== RCC1 domain-containing protein RUG3, mitochondrial (RUG3), Arabidopsis thaliana ==

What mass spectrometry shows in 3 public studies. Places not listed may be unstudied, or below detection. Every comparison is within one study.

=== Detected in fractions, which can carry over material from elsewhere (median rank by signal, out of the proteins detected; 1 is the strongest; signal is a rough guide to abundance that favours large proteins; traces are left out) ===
leaf, membranes  no. 330 of 1500 (1 study)

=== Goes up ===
8-day-old dark-grown seedlings of Arabidopsis thaliana | lon1-1 mutant vs wild type Col-0 | 2.1x (n=3)

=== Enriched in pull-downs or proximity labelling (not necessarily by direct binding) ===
streptavidin pull-downs of mitochondria from Arabidopsis thaliana root cell cultures | MTF BirA mitochondrial pull-down vs wild-type control pull-down | 3.4x (n=3)
mRACE affinity purifications from Arabidopsis thaliana root cultures | mRACE pull-down of MTF-labelled mitochondria vs wild-type negative control, root cultures | 3.7x (n=3)